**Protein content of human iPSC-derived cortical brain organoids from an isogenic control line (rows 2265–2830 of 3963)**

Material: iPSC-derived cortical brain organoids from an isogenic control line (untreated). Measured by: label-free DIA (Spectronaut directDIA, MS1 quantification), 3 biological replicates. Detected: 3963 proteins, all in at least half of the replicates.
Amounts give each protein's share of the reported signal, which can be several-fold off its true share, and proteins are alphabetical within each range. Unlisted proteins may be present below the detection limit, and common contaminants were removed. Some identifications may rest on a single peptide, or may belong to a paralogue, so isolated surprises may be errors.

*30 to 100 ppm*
AAAS, Aladin
ABCB7, Iron-sulfur clusters transporter ABCB7, mitochondrial
ABHD16A, Phosphatidylserine lipase ABHD16A
ACADSB, Short/branched chain specific acyl-CoA dehydrogenase, mitochondrial
ACOT9, Acyl-coenzyme A thioesterase 9, mitochondrial
ADCYAP1R1, Pituitary adenylate cyclase-activating polypeptide type I receptor
ADISSP, Adipose-secreted signaling protein
AGL, Glycogen debranching enzyme
AGPAT3, 1-acyl-sn-glycerol-3-phosphate acyltransferase gamma
AGPAT4, 1-acyl-sn-glycerol-3-phosphate acyltransferase delta
AIP, AH receptor-interacting protein
ALDH1A1, Aldehyde dehydrogenase 1A1
ALG9, Alpha-1,2-mannosyltransferase ALG9
ALKBH4, Alpha-ketoglutarate-dependent dioxygenase alkB homolog 4
AQR, RNA helicase aquarius
ARFIP1, Arfaptin-1
ARL2BP, ADP-ribosylation factor-like protein 2-binding protein
ARMC1, Armadillo repeat-containing protein 1
ARMT1, Damage-control phosphatase ARMT1
ASNS, Asparagine synthetase [glutamine-hydrolyzing]
ASPH, Aspartyl/asparaginyl beta-hydroxylase
ATG4B, Cysteine protease ATG4B
ATP13A1, Endoplasmic reticulum transmembrane helix translocase
ATP6V1G2, V-type proton ATPase subunit G 2
ATXN2L, Ataxin-2-like protein
B3GAT3, Galactosylgalactosylxylosylprotein 3-beta-glucuronosyltransferase 3
BACC1, BPTF-associated chromatin complex component 1
BCS1L, Mitochondrial chaperone BCS1
BNIP2/ATCAY, BCL2/adenovirus E1B 19 kDa protein-interacting protein 2
BPNT1, 3'(2'),5'-bisphosphate nucleotidase 1
BPNT2, Golgi-resident adenosine 3',5'-bisphosphate 3'-phosphatase
BRCC3, Lys-63-specific deubiquitinase BRCC36
C1QTNF4, Complement C1q tumor necrosis factor-related protein 4
C8orf82, UPF0598 protein C8orf82
CAMK4, Calcium/calmodulin-dependent protein kinase type IV
CBX8, Chromobox protein homolog 8
CCDC22, Coiled-coil domain-containing protein 22
CDK1, Cyclin-dependent kinase 1
CHMP1B, Charged multivesicular body protein 1b
CHP1, Calcineurin B homologous protein 1
CLINT1, Clathrin interactor 1
CLN5, Bis(monoacylglycero)phosphate synthase CLN5
CLPTM1L, Lipid scramblase CLPTM1L
CLTB, Clathrin light chain B
CMIP, C-Maf-inducing protein
CNOT1, CCR4-NOT transcription complex subunit 1
CNOT3, CCR4-NOT transcription complex subunit 3
COL6A2, Collagen alpha-2(VI) chain
CPS1, Carbamoyl-phosphate synthase [ammonia], mitochondrial
CPSF1, Cleavage and polyadenylation specificity factor subunit 1
CSNK1A1, Casein kinase I isoform alpha
CTH, Cystathionine gamma-lyase
CUL1, Cullin-1
CUL4B, Cullin-4B
CYP51A1, Lanosterol 14-alpha demethylase
DAP3, Small ribosomal subunit protein mS29
DCAF7, DDB1- and CUL4-associated factor 7
DCC, Netrin receptor DCC
DCTN6, Dynactin subunit 6
DDX20, Probable ATP-dependent RNA helicase DDX20
DDX3Y, ATP-dependent RNA helicase DDX3Y
DDX42, ATP-dependent RNA helicase DDX42
DHX30, ATP-dependent RNA helicase DHX30
DIP2B, Disco-interacting protein 2 homolog B
DIPK2A, Divergent protein kinase domain 2A
DIRAS1, GTP-binding protein Di-Ras1
DIRAS2, GTP-binding protein Di-Ras2
DMAP1, DNA methyltransferase 1-associated protein 1
DNAJA3, DnaJ homolog subfamily A member 3, mitochondrial
DNAJC19, Mitochondrial import inner membrane translocase subunit TIM14
DNAJC7, DnaJ homolog subfamily C member 7
DNMT1, DNA (cytosine-5)-methyltransferase 1
DPM3, Dolichol-phosphate mannosyltransferase subunit 3
DUSP3, Dual specificity protein phosphatase 3
DVL2, Segment polarity protein dishevelled homolog DVL-2
EDIL3, EGF-like repeat and discoidin I-like domain-containing protein 3
EIF2A, Eukaryotic translation initiation factor 2A
EIF2B4, Translation initiation factor eIF2B subunit delta
ELP2, Elongator complex protein 2
ENAH, Protein enabled homolog
EPHX2, Bifunctional epoxide hydrolase 2
ERGIC2, Endoplasmic reticulum-Golgi intermediate compartment protein 2
EXOC5, Exocyst complex component 5
FAF1, FAS-associated factor 1
FBXO21, F-box only protein 21
FDFT1, Squalene synthase
FIBP, Acidic fibroblast growth factor intracellular-binding protein
FKBP10, Peptidyl-prolyl cis-trans isomerase FKBP10
FN1, Fibronectin
FTSJ3, pre-rRNA 2'-O-ribose RNA methyltransferase FTSJ3
GABRA3, Gamma-aminobutyric acid receptor subunit alpha-3
GABRB3, Gamma-aminobutyric acid receptor subunit beta-3
GALNS, N-acetylgalactosamine-6-sulfatase
GAPVD1, GTPase-activating protein and VPS9 domain-containing protein 1
GBF1, Golgi-specific brefeldin A-resistance guanine nucleotide exchange factor 1
GDPD1, Lysophospholipase D GDPD1
GET1, Guided entry of tail-anchored proteins factor 1
GFM1, Elongation factor G, mitochondrial
GFUS, GDP-L-fucose synthase
GGPS1, Geranylgeranyl pyrophosphate synthase
GLB1, Beta-galactosidase
GLYR1, Cytokine-like nuclear factor N-PAC
GNA13, Guanine nucleotide-binding protein subunit alpha-13
GNB5, Guanine nucleotide-binding protein subunit beta-5
GNL3, Guanine nucleotide-binding protein-like 3
GOLT1B, Vesicle transport protein GOT1B
GPAA1, GPI-anchor transamidase component GPAA1
GPC6, Glypican-6
GPD1L, Glycerol-3-phosphate dehydrogenase 1-like protein
GRK2, Beta-adrenergic receptor kinase 1
GRPEL1, GrpE protein homolog 1, mitochondrial
GUSB, Beta-glucuronidase
HBS1L, HBS1-like protein
HDHD5, Haloacid dehalogenase-like hydrolase domain-containing 5
HIKESHI, Protein Hikeshi
HIP1, Huntingtin-interacting protein 1
HMOX2, Heme oxygenase 2
HS2ST1, Heparan sulfate 2-O-sulfotransferase 1
HSPA13, Heat shock 70 kDa protein 13
HSPBP1, Hsp70-binding protein 1
IGBP1, Immunoglobulin-binding protein 1
IGFBP5, Insulin-like growth factor-binding protein 5
ILKAP, Integrin-linked kinase-associated serine/threonine phosphatase 2C
ILVBL, 2-hydroxyacyl-CoA lyase 2
IPO11, Importin-11
IQGAP2, Ras GTPase-activating-like protein IQGAP2
IRF2BPL, Probable E3 ubiquitin-protein ligase IRF2BPL
JPT1, Jupiter microtubule associated homolog 1
KIFBP, KIF-binding protein
L1CAM, Neural cell adhesion molecule L1
LDAH, Lipid droplet-associated hydrolase
LFNG, Beta-1,3-N-acetylglucosaminyltransferase lunatic fringe
LIPG, Endothelial lipase
LSM1, U6 snRNA-associated Sm-like protein LSm1
LSM7, U6 snRNA-associated Sm-like protein LSm7
MAGT1, Dolichyl-diphosphooligosaccharide--protein glycosyltransferase subunit MAGT1
MBD3, Methyl-CpG-binding domain protein 3
MCCC1, Methylcrotonoyl-CoA carboxylase subunit alpha, mitochondrial
MFN2, Mitofusin-2
MIA3, Transport and Golgi organization protein 1 homolog
MIEN1, Migration and invasion enhancer 1
MRPL21, Large ribosomal subunit protein bL21m
MRPS18B, Small ribosomal subunit protein mS40
MRPS22, Small ribosomal subunit protein mS22
MRPS31, Small ribosomal subunit protein mS31
MRPS34, Small ribosomal subunit protein mS34
MSRA, Mitochondrial peptide methionine sulfoxide reductase
MTAP, S-methyl-5'-thioadenosine phosphorylase
MTFR1L, Mitochondrial fission regulator 1-like
MTX1, Metaxin-1
MYO1B, Unconventional myosin-Ib
NAA50, N-alpha-acetyltransferase 50
NBEA, Neurobeachin
NCOA5, Nuclear receptor coactivator 5
NDUFAF3, NADH dehydrogenase [ubiquinone] 1 alpha subcomplex assembly factor 3
NDUFS5, NADH dehydrogenase [ubiquinone] iron-sulfur protein 5
NECAB2, N-terminal EF-hand calcium-binding protein 2
NECAP1, Adaptin ear-binding coat-associated protein 1
NEO1, Neogenin
NLGN4X/NLGN4Y, Neuroligin-4, X-linked
NMT2, Glycylpeptide N-tetradecanoyltransferase 2
NOC2L, Nucleolar complex protein 2 homolog
NOP9, Nucleolar protein 9
NRF1, Nuclear respiratory factor 1
NRP2, Neuropilin-2
NT5C, 5'(3')-deoxyribonucleotidase, cytosolic type
NT5DC2, 5'-nucleotidase domain-containing protein 2
NUBP2, Cytosolic Fe-S cluster assembly factor NUBP2
NUCB1, Nucleobindin-1
NUDCD2, NudC domain-containing protein 2
NUP43, Nucleoporin Nup43
NUP58, Nucleoporin p58/p45
PAK1, Serine/threonine-protein kinase PAK 1
PALS2, Protein PALS2
PBRM1, Protein polybromo-1
PCDHGB5/PCDHGB2/PCDHGB1, Protocadherin gamma-B5
PCYT1A, Choline-phosphate cytidylyltransferase A
PDAP1, 28 kDa heat- and acid-stable phosphoprotein
PDCD4, Programmed cell death protein 4
PDPK1/PDPK2P, 3-phosphoinositide-dependent protein kinase 1
PEG10, Retrotransposon-derived protein PEG10
PEX5, Peroxisomal targeting signal 1 receptor
PFDN1, Prefoldin subunit 1
PIN4, Peptidyl-prolyl cis-trans isomerase NIMA-interacting 4
PLRG1, Pleiotropic regulator 1
PLS3, Plastin-3
PLXNA4, Plexin-A4
PMPCA, Mitochondrial-processing peptidase subunit alpha
PNO1, RNA-binding protein PNO1
POFUT2, GDP-fucose protein O-fucosyltransferase 2
POGZ, Pogo transposable element with ZNF domain
POSTN, Periostin
PPFIA2, Liprin-alpha-2
PPM1E, Protein phosphatase 1E
PPM1G, Protein phosphatase 1G
PPP1R14B, Protein phosphatase 1 regulatory subunit 14B
PRKAR1A, cAMP-dependent protein kinase type I-alpha regulatory subunit
PTK7, Inactive tyrosine-protein kinase 7
PTP4A1, Protein tyrosine phosphatase type IVA 1
PTPRM/PTPRK, Receptor-type tyrosine-protein phosphatase mu
PTPRS, Receptor-type tyrosine-protein phosphatase S
PTRHD1, Putative peptidyl-tRNA hydrolase PTRHD1
PWP1, Periodic tryptophan protein 1 homolog
PYGL, Glycogen phosphorylase, liver form
RAB12, Ras-related protein Rab-12
RAB2B, Ras-related protein Rab-2B
RAB32, Ras-related protein Rab-32
RAB39B, Ras-related protein Rab-39B
RAB3GAP1, Rab3 GTPase-activating protein catalytic subunit
RABEP1, Rab GTPase-binding effector protein 1
RAD21, Double-strand-break repair protein rad21 homolog
RANBP3, Ran-binding protein 3
RBBP5, Retinoblastoma-binding protein 5
RBM10, RNA-binding protein 10
RBM17, Splicing factor 45
RBM25, RNA-binding protein 25
RBP1, Retinol-binding protein 1
RBSN, Rabenosyn-5
REEP5, Receptor expression-enhancing protein 5
RELA, Transcription factor p65
RHOT2, Mitochondrial Rho GTPase 2
RNPEP, Aminopeptidase B
RP2, Protein XRP2
RPRD1B, Regulation of nuclear pre-mRNA domain-containing protein 1B
RUFY1, RUN and FYVE domain-containing protein 1
RUSF1, RUS family member 1
S100B, Protein S100-B
SAR1B, Small COPII coat GTPase SAR1B
SARS2, Serine--tRNA ligase, mitochondrial
SCRN2, Secernin-2
SDF2, Stromal cell-derived factor 2
SEC11B, Putative signal peptidase complex catalytic subunit SEC11B
SEC24B, Protein transport protein Sec24B
SEC63, Translocation protein SEC63 homolog
SEL1L, Protein sel-1 homolog 1
SF1, Splicing factor 1
SF3A2, Splicing factor 3A subunit 2
SLC16A1, Monocarboxylate transporter 1
SLC1A2, Excitatory amino acid transporter 2
SLC27A3, Long-chain fatty acid transport protein 3
SLC30A7, Zinc transporter 7
SLC4A10, Sodium-driven chloride bicarbonate exchanger
SLC9A6, Sodium/hydrogen exchanger 6
SMARCE1, SWI/SNF-related matrix-associated actin-dependent regulator of chromatin subfamily E member 1
SMC2, Structural maintenance of chromosomes protein 2
SNAP25, Synaptosomal-associated protein 25
SNRPA, U1 small nuclear ribonucleoprotein A
SNX4, Sorting nexin-4
SNX5, Sorting nexin-5
SPARC, SPARC
SRRM2, Serine/arginine repetitive matrix protein 2
STAG1, Cohesin subunit SA-1
SUMF2, Inactive C-alpha-formylglycine-generating enzyme 2
SUN1, SUN domain-containing protein 1
SYNM, Synemin
TAOK1, Serine/threonine-protein kinase TAO1
TERF2, Telomeric repeat-binding factor 2
TFAP2A/TFAP2B, Transcription factor AP-2-alpha
TIMM50, Mitochondrial import inner membrane translocase subunit TIM50
TJP1, Tight junction protein 1
TKFC, Triokinase/FMN cyclase
TLE1, Transducin-like enhancer protein 1
TLE3, Transducin-like enhancer protein 3
TMEM106B, Transmembrane protein 106B
TMEM160, Transmembrane protein 160
TMX4, Thioredoxin-related transmembrane protein 4
TPP2, Tripeptidyl-peptidase 2
TRIM36, E3 ubiquitin-protein ligase TRIM36
TSFM, Elongation factor Ts, mitochondrial
TTC1, Tetratricopeptide repeat protein 1
TTC9, Tetratricopeptide repeat protein 9A
TUBB4A, Tubulin beta-4A chain
TXNDC5, Thioredoxin domain-containing protein 5
UBASH3B, Ubiquitin-associated and SH3 domain-containing protein B
UBE3A, Ubiquitin-protein ligase E3A
UBXN4, UBX domain-containing protein 4
VANGL2, Vang-like protein 2
VIPR2, Vasoactive intestinal polypeptide receptor 2
VPS16, Vacuolar protein sorting-associated protein 16 homolog
VPS18, Vacuolar protein sorting-associated protein 18 homolog
VPS4B, Vacuolar protein sorting-associated protein 4B
WDFY1, WD repeat and FYVE domain-containing protein 1
WDR54, WD repeat-containing protein 54
WNT7A, Protein Wnt-7a
WNT8B, Protein Wnt-8b
XPO5, Exportin-5
YLPM1, YLP motif-containing protein 1
ZCCHC3, Zinc finger CCHC domain-containing protein 3
ZSCAN18, Zinc finger and SCAN domain-containing protein 18

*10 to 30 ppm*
AAR2, Protein AAR2 homolog
ABCF3, ATP-binding cassette sub-family F member 3
ABHD12, Lysophosphatidylserine lipase ABHD12
ABHD14B, Putative protein-lysine deacylase ABHD14B
ABHD6, Monoacylglycerol lipase ABHD6
ACAD11, Acyl-CoA dehydrogenase family member 11
ACAD8, Isobutyryl-CoA dehydrogenase, mitochondrial
ACTR10, Actin-related protein 10
ADM, Pro-adrenomedullin
AGAP1, Arf-GAP with GTPase, ANK repeat and PH domain-containing protein 1
AKAP12, A-kinase anchor protein 12
AKT1, RAC-alpha serine/threonine-protein kinase
AKT3, RAC-gamma serine/threonine-protein kinase
ARFGEF1, Brefeldin A-inhibited guanine nucleotide-exchange protein 1
ARHGAP12, Rho GTPase-activating protein 12
ARHGEF2, Rho guanine nucleotide exchange factor 2
ARMCX3, Armadillo repeat-containing X-linked protein 3
ARPIN, Arpin
ARRB1, Beta-arrestin-1
ARSA, Arylsulfatase A
ASL, Argininosuccinate lyase
ATL3, Atlastin-3
ATP2A3, Sarcoplasmic/endoplasmic reticulum calcium ATPase 3
ATP2B2, Plasma membrane calcium-transporting ATPase 2
BAIAP2, BAR/IMD domain-containing adapter protein 2
BAZ1B, Tyrosine-protein kinase BAZ1B
BCKDHA, 2-oxoisovalerate dehydrogenase subunit alpha, mitochondrial
BCLAF1, Bcl-2-associated transcription factor 1
BCR, Breakpoint cluster region protein
BIN1, Myc box-dependent-interacting protein 1
BRAF, Serine/threonine-protein kinase B-raf
BYSL, Bystin
C6orf120, UPF0669 protein C6orf120
CAMKV, CaM kinase-like vesicle-associated protein
CASP6, Caspase-6
CBL, E3 ubiquitin-protein ligase CBL
CCDC47, PAT complex subunit CCDC47
CCDC51, Mitochondrial potassium channel
CCPG1, Cell cycle progression protein 1
CDK2, Cyclin-dependent kinase 2
CLCN6, H(+)/Cl(-) exchange transporter 6
CLPTM1, Putative lipid scramblase CLPTM1
CLVS2, Clavesin-2
COL2A1, Collagen alpha-1(II) chain
COX20, Cytochrome c oxidase assembly protein COX20, mitochondrial
CPSF7, Cleavage and polyadenylation specificity factor subunit 7
CRNKL1, Crooked neck-like protein 1
DACH1, Dachshund homolog 1
DCTN5, Dynactin subunit 5
DCUN1D1, DCN1-like protein 1
DDHD2, Triacylglycerol hydrolase DDHD2
DDX41, Probable ATP-dependent RNA helicase DDX41
DERL1, Derlin-1
DFFA, DNA fragmentation factor subunit alpha
DHRS4, Dehydrogenase/reductase SDR family member 4
DHX36, ATP-dependent DNA/RNA helicase DHX36
DMAC2L, ATP synthase subunit s, mitochondrial
DMD, Dystrophin
DNMT3A, DNA (cytosine-5)-methyltransferase 3A
DOCK7, Dedicator of cytokinesis protein 7
DRG2, Developmentally-regulated GTP-binding protein 2
DUT, Deoxyuridine 5'-triphosphate nucleotidohydrolase, mitochondrial
ECPAS, Proteasome adapter and scaffold protein ECM29
EFNB2/EFNB1, Ephrin-B2
EIF2B3, Translation initiation factor eIF2B subunit gamma
EIPR1, EARP and GARP complex-interacting protein 1
ELMO2, Engulfment and cell motility protein 2
ELP3, Elongator complex protein 3
EPHB3/EPHB1, Ephrin type-B receptor 3
ERAP1, Endoplasmic reticulum aminopeptidase 1
ERLEC1, Endoplasmic reticulum lectin 1
ERMP1, Endoplasmic reticulum metallopeptidase 1
EXOG, Nuclease EXOG, mitochondrial
EXOSC2, Exosome complex component RRP4
EXOSC8, Exosome complex component RRP43
EXOSC9, Exosome complex component RRP45
FAM98A, Protein FAM98A
FBXW9, F-box/WD repeat-containing protein 9
FRG1, Protein FRG1
FUNDC2, FUN14 domain-containing protein 2
GBE1, 1,4-alpha-glucan-branching enzyme
GCLC, Glutamate--cysteine ligase catalytic subunit
GDPD2, Glycerophosphoinositol inositolphosphodiesterase GDPD2
GEMIN5, Gem-associated protein 5
GM2A, Ganglioside GM2 activator
GNAZ, Guanine nucleotide-binding protein G(z) subunit alpha
GORASP2, Golgi reassembly-stacking protein 2
GPSM1, G-protein-signaling modulator 1
GTF2F2, General transcription factor IIF subunit 2
GTF3C3, General transcription factor 3C polypeptide 3
H6PD, GDH/6PGL endoplasmic bifunctional protein
HDGFL2, Hepatoma-derived growth factor-related protein 2
HECTD1, E3 ubiquitin-protein ligase HECTD1
HECTD4, Probable E3 ubiquitin-protein ligase HECTD4
HIBADH, 3-hydroxyisobutyrate dehydrogenase, mitochondrial
HMCN1, Hemicentin-1
HSPA12B, Heat shock 70 kDa protein 12B
IDH3B, Isocitrate dehydrogenase [NAD] subunit beta, mitochondrial
IDI1, Isopentenyl-diphosphate Delta-isomerase 1
IGF2R, Cation-independent mannose-6-phosphate receptor
IGFBPL1, Insulin-like growth factor-binding protein-like 1
IGLON5, IgLON family member 5
ISLR2, Immunoglobulin superfamily containing leucine-rich repeat protein 2
ITM2C, Integral membrane protein 2C
KDELR2, ER lumen protein-retaining receptor 2
KDM1A, Lysine-specific histone demethylase 1A
KIF21B, Kinesin-like protein KIF21B
KIF3A, Kinesin-like protein KIF3A
KIF3B, Kinesin-like protein KIF3B
KIF5A, Kinesin heavy chain isoform 5A
KIFAP3, Kinesin-associated protein 3
KPNA2, Importin subunit alpha-1
L2HGDH, L-2-hydroxyglutarate dehydrogenase, mitochondrial
LENG9, Leukocyte receptor cluster member 9
LGALS3, Galectin-3
LMF2, Lipase maturation factor 2
LONP2, Lon protease homolog 2, peroxisomal
LRRC4B, Leucine-rich repeat-containing protein 4B
LRSAM1, E3 ubiquitin-protein ligase LRSAM1
LSS, Lanosterol synthase
MAPK8IP3, C-Jun-amino-terminal kinase-interacting protein 3
MARK3, MAP/microtubule affinity-regulating kinase 3
MCCC2, Methylcrotonoyl-CoA carboxylase beta chain, mitochondrial
MCMBP, Mini-chromosome maintenance complex-binding protein
MCU, Calcium uniporter protein, mitochondrial
MDC1, Mediator of DNA damage checkpoint protein 1
METTL26, Methyltransferase-like 26
MFF, Mitochondrial fission factor
MICAL1, [F-actin]-monooxygenase MICAL1
MMUT, Methylmalonyl-CoA mutase, mitochondrial
MPG, DNA-3-methyladenine glycosylase
MRPL47, Large ribosomal subunit protein uL29m
MRPL49, Large ribosomal subunit protein mL49
MRPS21, Small ribosomal subunit protein bS21m
MRPS28, Small ribosomal subunit protein bS1m
MTA2, Metastasis-associated protein MTA2
MTMR9, Myotubularin-related protein 9
MTOR, Serine/threonine-protein kinase mTOR
MTX2, Metaxin-2
MYH3, Myosin-3
NAE1, NEDD8-activating enzyme E1 regulatory subunit
NCAM2, Neural cell adhesion molecule 2
NCAPH, Condensin complex subunit 2
NECAP2, Adaptin ear-binding coat-associated protein 2
NELFA, Negative elongation factor A
NELFCD, Negative elongation factor C/D
NFASC, Neurofascin
NFYC, Nuclear transcription factor Y subunit gamma
NHERF1, Na(+)/H(+) exchange regulatory cofactor NHE-RF1
NLGN2, Neuroligin-2
NOP2, 28S rRNA (cytosine(4447)-C(5))-methyltransferase
NR2F2, COUP transcription factor 2
NRCAM, Neuronal cell adhesion molecule
NRDC, Nardilysin
NUDT1, Oxidized purine nucleoside triphosphate hydrolase
NUP107, Nuclear pore complex protein Nup107
NUP188, Nucleoporin NUP188
OARD1, ADP-ribose glycohydrolase OARD1
ORC3, Origin recognition complex subunit 3
OSBPL8, Oxysterol-binding protein-related protein 8
PACS2, Phosphofurin acidic cluster sorting protein 2
PANK4, 4'-phosphopantetheine phosphatase
PANX1, Pannexin-1
PCK2, Phosphoenolpyruvate carboxykinase [GTP], mitochondrial
PCNX3, Pecanex-like protein 3
PDCL, Phosducin-like protein
PDE10A, cAMP and cAMP-inhibited cGMP 3',5'-cyclic phosphodiesterase 10A
PDS5A, Sister chromatid cohesion protein PDS5 homolog A
PEPD, Xaa-Pro dipeptidase
PHF6, PHD finger protein 6
PHIP, PH-interacting protein
POLDIP2, Polymerase delta-interacting protein 2
POLDIP3, Polymerase delta-interacting protein 3
POLR2A, DNA-directed RNA polymerase II subunit RPB1
POMGNT2, Protein O-linked-mannose beta-1,4-N-acetylglucosaminyltransferase 2
PPIG, Peptidyl-prolyl cis-trans isomerase G
PPM1L, Protein phosphatase 1L
PPP1R8, Nuclear inhibitor of protein phosphatase 1
PPP2R5C, Serine/threonine-protein phosphatase 2A 56 kDa regulatory subunit gamma isoform
PPP6R3, Serine/threonine-protein phosphatase 6 regulatory subunit 3
PRPF31, U4/U6 small nuclear ribonucleoprotein Prp31
PRPF38A, Pre-mRNA-splicing factor 38A
PRTFDC1, Phosphoribosyltransferase domain-containing protein 1
PRXL2B, Prostamide/prostaglandin F synthase
PSMD9, 26S proteasome non-ATPase regulatory subunit 9
PTCD3, Small ribosomal subunit protein mS39
PTGR3, Prostaglandin reductase 3
PTPRD, Receptor-type tyrosine-protein phosphatase delta
PTPRZ1, Receptor-type tyrosine-protein phosphatase zeta
PUM1, Pumilio homolog 1
RABGGTA, Geranylgeranyl transferase type-2 subunit alpha
RANBP2, E3 SUMO-protein ligase RanBP2
RANBP6, Ran-binding protein 6
RBM26, RNA-binding protein 26
RELCH, RAB11-binding protein RELCH
RFC4, Replication factor C subunit 4
RFT1, Man(5)GlcNAc(2)-PP-dolichol translocation protein RFT1
RGS7, Regulator of G-protein signaling 7
RIOX1, Ribosomal oxygenase 1
RNF126, E3 ubiquitin-protein ligase RNF126
RNF2, E3 ubiquitin-protein ligase RING2
ROCK2, Rho-associated protein kinase 2
RRM2B, Ribonucleoside-diphosphate reductase subunit M2 B
RRP12, RRP12-like protein
RSF1, Remodeling and spacing factor 1
RUNDC3A, RUN domain-containing protein 3A
S100A9, Protein S100-A9
S1PR1, Sphingosine 1-phosphate receptor 1
SACS, Sacsin
SBF1, Myotubularin-related protein 5
SBF2, Myotubularin-related protein 13
SCAMP3, Secretory carrier-associated membrane protein 3
SCD5, Stearoyl-CoA desaturase 5
SCFD1, Sec1 family domain-containing protein 1
SCYL2, SCY1-like protein 2
SEH1L, Nucleoporin SEH1
SELENBP1, Methanethiol oxidase
SESTD1, SEC14 domain and spectrin repeat-containing protein 1
SKIC2, Superkiller complex protein 2
SKIC3, Superkiller complex protein 3
SLC16A3, Monocarboxylate transporter 4
SLC1A5, Neutral amino acid transporter B(0)
SLC25A10, Mitochondrial dicarboxylate carrier
SLC4A4, Electrogenic sodium bicarbonate cotransporter 1
SMARCB1, SWI/SNF-related matrix-associated actin-dependent regulator of chromatin subfamily B member 1
SMIM13, Small integral membrane protein 13
SNRPF, Small nuclear ribonucleoprotein F
SNX30, Sorting nexin-30
SORT1, Sortilin
SPOCK2, Testican-2
SPRYD4, SPRY domain-containing protein 4
SRCIN1, SRC kinase signaling inhibitor 1
STK38L, Serine/threonine-protein kinase 38-like
STK39, STE20/SPS1-related proline-alanine-rich protein kinase
STRBP, Spermatid perinuclear RNA-binding protein
STRN4, Striatin-4
STXBP3, Syntaxin-binding protein 3
SUN2, SUN domain-containing protein 2
SUPT5H, Transcription elongation factor SPT5
SWAP70, Switch-associated protein 70
SYNGR3, Synaptogyrin-3
TAB1, TGF-beta-activated kinase 1 and MAP3K7-binding protein 1
TARBP2, RISC-loading complex subunit TARBP2
TBCE, Tubulin-specific chaperone E
THOC2, THO complex subunit 2
THSD7A, Thrombospondin type-1 domain-containing protein 7A
TIAL1, Nucleolysin TIAR
TMA16, Translation machinery-associated protein 16
TMED1, Transmembrane emp24 domain-containing protein 1
TMEM120A, Transmembrane protein 120A
TMEM201, Transmembrane protein 201
TMEM63B, Mechanosensitive cation channel TMEM63B
TMEM68, DGAT1/2-independent enzyme synthesizing storage lipids
TMT1A, Thiol S-methyltransferase TMT1A
TMX2, Thioredoxin-related transmembrane protein 2
TPD52L2, Tumor protein D54
TPRKB, EKC/KEOPS complex subunit TPRKB
TRAPPC2L, Trafficking protein particle complex subunit 2-like protein
TRIP12, E3 ubiquitin-protein ligase TRIP12
UBE2A, Ubiquitin-conjugating enzyme E2 A
UBE4B, Ubiquitin conjugation factor E4 B
UBQLN1, Ubiquilin-1
UBXN7, UBX domain-containing protein 7
UQCRH, Cytochrome b-c1 complex subunit 6, mitochondrial
USP11, Ubiquitin carboxyl-terminal hydrolase 11
VPS11, Vacuolar protein sorting-associated protein 11 homolog
VPS33A, Vacuolar protein sorting-associated protein 33A
VSNL1, Visinin-like protein 1
WDR26, WD repeat-containing protein 26
WFS1, Wolframin
WNK2, Serine/threonine-protein kinase WNK2
WNT5A, Protein Wnt-5a
XRN2, 5'-3' exoribonuclease 2
YTHDF1, YTH domain-containing family protein 1
ZC2HC1A, Zinc finger C2HC domain-containing protein 1A
ZFPL1, Zinc finger protein-like 1
ZMYND8, MYND-type zinc finger-containing chromatin reader ZMYND8